Title: Krit1 Krev interaction trapped protein 1, Rattus norvegicus

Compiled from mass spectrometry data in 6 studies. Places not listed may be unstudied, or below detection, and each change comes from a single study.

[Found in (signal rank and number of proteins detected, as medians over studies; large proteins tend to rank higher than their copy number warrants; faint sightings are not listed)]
* INS-1E cells | #3400 of 10000 (1 study)
* spinal cord | #4000 of 6700 (2 studies, 3700 to 4300)
* neurointermediate lobe of pituitary | #4300 of 7000 (1 study)
* frontal cortex | #4200 of 6700 (1 study)
* NR8383 cells | #4200 of 6000 (1 study)

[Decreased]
* cryoapplication spinal cord injury site vs intact (15 h) [spinal cord of adult Sprague-Dawley rats]: 1.9x (n=2)